# Tssk1b (Testis-specific serine/threonine-protein kinase 1), Mus musculus

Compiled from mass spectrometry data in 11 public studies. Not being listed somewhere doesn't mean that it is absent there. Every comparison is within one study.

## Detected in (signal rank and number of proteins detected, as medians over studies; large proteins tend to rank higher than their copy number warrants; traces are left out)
• sperm [no. 390 of 4200 (3 studies, 390 to 550)]
• testis [no. 2100 of 5200 (5 studies, 630 to 3300)]
• round spermatids [no. 3300 of 5200 (1 study)]

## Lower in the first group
• sperm from the cauda epididymis of 8-week-old male mice; Tmem232 knockout vs wild type: 2.3-fold (n=3)
• testes of adult mice; Mov10l1 conditional knockout vs littermate control: 12-fold (n=5)
• testis of six-week-old male C57 mice; NHWD870 (4 mg/kg, 3 weeks) vs untreated: 1.3-fold (n=3)